Title: VACWR020 – Protein C8, Vaccinia virus

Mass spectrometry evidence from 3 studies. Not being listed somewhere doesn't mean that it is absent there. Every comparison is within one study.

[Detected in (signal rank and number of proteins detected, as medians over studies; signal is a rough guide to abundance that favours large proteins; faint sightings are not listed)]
• HFFF-TERT fibroblasts (Homo sapiens with Vaccinia virus) — #1700 of 7200 (1 study)

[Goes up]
• vaccinia virus 6 h vs 18 h mock — human HFFF-TERT fibroblasts — 2.5× (n=3)
• vaccinia virus 8 h vs 18 h mock — human HFFF-TERT fibroblasts — 9.2× (n=3)
• vaccinia virus 12 h vs 18 h mock — human HFFF-TERT fibroblasts — 23× (n=3)
• vaccinia virus 18 h vs 18 h mock — human HFFF-TERT fibroblasts — 20× (n=3)
• vaccinia virus infection (18 h) vs mock — human HFFF-TERT fibroblasts, cell-surface glycoprotein enrichment — 15× (n=2)
• vvDD-IL15 vaccinia virus infection vs mock — human PANC-1 pancreatic carcinoma cells — 11× (n=4)
• vvDD-IL2 vaccinia virus infection vs mock — human PANC-1 pancreatic carcinoma cells — 9.1× (n=4)

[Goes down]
• MG132 (from 2 h after infection) vs no MG132, in vaccinia virus infection at 12 h — human HFFF-TERT fibroblasts — 5.4× (n=3)